**PP_0820 Acetyltransferase, GNAT family in Pseudomonas putida**

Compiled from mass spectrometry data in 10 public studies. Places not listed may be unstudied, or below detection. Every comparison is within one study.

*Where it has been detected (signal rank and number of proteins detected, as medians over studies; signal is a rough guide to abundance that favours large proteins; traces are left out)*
cultured cells  no. 980 of 2100 (8 studies, middle half 900 to 1100)

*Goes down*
Pseudomonas putida KT2440 wild-type strain cultures | acetate vs glucose as carbon source | 1.7x (n=3)
Pseudomonas putida KT2440 CRISPRi strains engineered for isoprenol production | CRISPRi PP_0368+PP_0751+PP_0812 vs control strain | 1.9x (n=3)
genome-reduced Pseudomonas putida KT2440 SEM1.4 cells grown on acetate minimal medium | gacA E197K and fabB L77P double mutant vs parental strain, both grown in 100 mM acetate | 2.2x (n=4)